Whole-cell proteome of human DLD-1 cells bearing an auxin-degradable NUP153 [1-286 of 2576]

NUP153 is a nuclear basket nucleoporin with FG repeats that takes part in transport and is usually thought to anchor other basket proteins. In this study, however, acute loss of NUP153 displaced NUP50 but not TPR from assembled pores; NUP153 was needed only to recruit TPR to pores after mitosis. In these DLD-1 colorectal cancer cells both NUP153 alleles were fused to an auxin-inducible degron, and the cells were left without auxin. Total lysates were analysed with TMT-based quantification.

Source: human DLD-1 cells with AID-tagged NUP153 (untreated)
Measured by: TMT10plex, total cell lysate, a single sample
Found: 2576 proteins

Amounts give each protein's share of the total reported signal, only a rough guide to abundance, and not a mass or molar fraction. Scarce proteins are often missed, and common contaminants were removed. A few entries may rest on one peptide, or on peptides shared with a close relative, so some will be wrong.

Rank	Symbol	Amount (ppm)
1	GAPDH	27000
2	HSPD1	18000
3	PKM	17000
4	ANXA2	16000
5	ENO1	15000
6	PPIA	12000
7	HSP90AA1	11000
8	AHNAK	11000
9	HSPA5	10000
10	HSPA8	10000
11	PLEC	9600
12	HSP90B1	9200
13	NPM1	7400
14	EEF2	7400
15	EEF1A1	7400
16	PGK1	6700
17	HSP90AB1	6700
18	PDIA3	6100
19	PRDX2	6000
20	PRDX1	6000
21	NCL	5900
22	P4HB	5800
23	LMNA	5700
24	HNRNPK	5600
25	HNRNPA2B1	5500
26	HNRNPM	5300
27	FLNA	5200
28	ALDOA	5200
29	HSPA9	4900
30	YWHAZ	4700
31	HSPE1	4700
32	PFN1	4600
33	PPIB	4600
34	MYH9	4500
35	RPL4	4400
36	LDHA	4300
37	FLNB	4200
38	VCP	4200
39	AGR2	4100
40	CLTC	4000
41	PRKDC	4000
42	RAN	4000
43	H4C1	4000
44	HNRNPU	4000
45	HNRNPL	3800
46	MDH2	3800
47	DYNC1H1	3500
48	LRPPRC	3500
49	HSPB1	3400
50	PHGDH	3300
51	H1-5	3300
52	CCT8	3300
53	CALR	3200
54	ATP5F1B	3200
55	HNRNPA1	3200
56	LDHB	3100
57	CCT2	3100
58	TPI1	3000
59	STIP1	3000
60	ATP5F1A	3000
61	DSP	3000
62	RACK1	3000
63	FASN	2900
64	YWHAE	2800
65	GSTP1	2800
66	CCT5	2800
67	EPRS1	2800
68	NONO	2800
69	PARP1	2700
70	VDAC2	2700
71	SET	2700
72	RPL3	2700
73	VCL	2600
74	UBA1	2600
75	RPS3	2600
76	CANX	2600
77	LMNB1	2600
78	CCT4	2600
79	VDAC1	2500
80	RPL6	2500
81	SPTBN1	2500
82	LGALS3	2500
83	CTSD	2400
84	PGD	2400
85	RPL13A	2400
86	RPSA	2400
87	TCP1	2400
88	GANAB	2300
89	PCNA	2300
90	RPL7	2300
91	XRCC5	2300
92	EZR	2300
93	RPS11	2300
94	RPS12	2200
95	YARS1	2200
96	CCT7	2200
97	TKT	2200
98	SLC25A3	2200
99	KPNB1	2200
100	PRKCSH	2200
101	GPI	2200
102	SHMT2	2200
103	PDIA4	2200
104	RPL5	2100
105	SFPQ	2100
106	SLC3A2	2100
107	PHB2	2100
108	XRCC6	2100
109	MIF	2100
110	CCT3	2000
111	HMGB1	2000
112	TUFM	2000
113	RPS4X	2000
114	ACTN4	2000
115	EIF3A	1900
116	RPS3A	1900
117	CFL1	1900
118	SPTAN1	1900
119	G6PD	1900
120	PA2G4	1900
121	TUBB	1900
122	RPS9	1800
123	EEF1G	1800
124	RPS2	1800
125	RPS19	1800
126	TUBA4A	1800
127	RPL13	1700
128	KHSRP	1700
129	SRSF3	1700
130	RPL7A	1700
131	HNRNPC	1700
132	PDIA6	1700
133	RPL11	1700
134	WDR1	1700
135	MATR3	1700
136	MTHFD1	1700
137	PAICS	1700
138	IDH1	1700
139	ACLY	1600
140	DHX9	1600
141	RPS8	1600
142	HSPA4	1600
143	CCT6A	1600
144	CLIC1	1600
145	RPS25	1600
146	YWHAQ	1600
147	CAP1	1600
148	GLUD1	1600
149	UGP2	1600
150	ATIC	1600
151	TRIM28	1500
152	PHB1	1500
153	PSAT1	1500
154	RPL12	1500
155	CS	1500
156	GARS1	1500
157	RPL19	1500
158	SRSF1	1500
159	RPN1	1500
160	IPO5	1500
161	LMNB2	1500
162	RPLP0	1400
163	HNRNPAB	1400
164	CAPZB	1400
165	GART	1400
166	HNRNPA3	1400
167	PPL	1400
168	RARS1	1300
169	CKAP4	1300
170	PCBP1	1300
171	RPL8	1300
172	IARS1	1300
173	RPS15A	1300
174	CTTN	1300
175	MYL6	1200
176	HNRNPA0	1200
177	SLC25A5	1200
178	RPS6	1200
179	PEBP1	1200
180	JUP	1200
181	DDX5	1200
182	IMPDH2	1200
183	PTBP1	1200
184	EEF1D	1200
185	RPL32	1200
186	SSRP1	1200
187	TXNDC5	1200
188	HYOU1	1200
189	TLN1	1200
190	RPL10	1100
191	RPS18	1100
192	NASP	1100
193	RPS13	1100
194	RPL17	1100
195	RPL28	1100
196	CDC37	1100
197	HNRNPH1	1100
198	HSPH1	1100
199	KARS1	1100
200	RPL30	1100
201	RPS16	1100
202	RPL10A	1100
203	SND1	1100
204	CPOX	1100
205	RPL18	1100
206	TARS1	1100
207	HNRNPD	1100
208	RPS5	1100
209	IMMT	1000
210	PDCD6IP	1000
211	RPL23A	1000
212	CACYBP	1000
213	PTGES3	1000
214	RPS7	1000
215	ATP2A2	1000
216	ERH	1000
217	DDX17	1000
218	CAND1	1000
219	NARS1	1000
220	MYOF	1000
221	OLA1	1000
222	RPL24	990
223	ST13	990
224	RPL23	990
225	DHX15	990
226	PRDX3	990
227	RUVBL2	980
228	UGDH	980
229	FH	980
230	DSG2	980
231	TFRC	970
232	ALDH18A1	970
233	HSD17B4	970
234	MACROH2A1	960
235	RPL22	960
236	GCN1	950
237	MCM7	940
238	S100A10	940
239	VARS1	940
240	ASNS	940
241	CTNNA1	930
242	XPO1	930
243	SNRPB	930
244	EIF2S3	920
245	RPS15	920
246	SNRNP200	910
247	DDX1	910
248	RUVBL1	910
249	FAT1	910
250	ILF3	900
251	PTMA	900
252	CAPN1	890
253	CORO1C	890
254	SUPT16H	890
255	ETFB	870
256	RPL27	870
257	EIF2S1	870
258	RPL15	860
259	PPA1	860
260	MCM3	860
261	TXN	860
262	HNRNPF	840
263	RPL18A	840
264	PSMD2	840
265	SSB	840
266	CTNND1	840
267	SEPTIN9	830
268	PSMA6	830
269	EIF4B	830
270	EIF3I	830
271	SLC2A1	830
272	RPS10	830
273	MARS1	830
274	NAP1L4	830
275	HNRNPDL	830
276	EIF4A1	820
277	RAB7A	820
278	ADAR	820
279	ATP1A1	820
280	CAD	810
281	DDB1	810
282	DARS1	810
283	DPYSL2	810
284	PSMD1	810
285	CBX3	800
286	RPLP2	800

GAPDH, mitochondrial HSP60, pyruvate kinase, annexin A2 and enolase are the most abundant, followed by chaperones, elongation factors and abundant nuclear proteins such as nucleophosmin, nucleolin and hnRNPs. Serine-synthesis enzyme PHGDH and the intestinal protein AGR2 are also well represented.